Gallus gallus Uncharacterized protein (NCEH1) [F1NF25]

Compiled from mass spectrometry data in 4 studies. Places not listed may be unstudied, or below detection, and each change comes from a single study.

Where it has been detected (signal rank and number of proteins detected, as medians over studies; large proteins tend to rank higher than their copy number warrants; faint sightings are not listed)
• brain  #2800 of 6300 (1 study)
• liver  #2700 of 5300 (1 study)
• midbrain  #3700 of 5800 (1 study)

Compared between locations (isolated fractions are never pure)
• Gallus gallus embryo cells; migrasomes (collagen) vs cell body: 4-fold higher (n=3)
• Gallus gallus embryo cells; migrasomes (trypsin) vs cell body: 3.1-fold higher (n=2)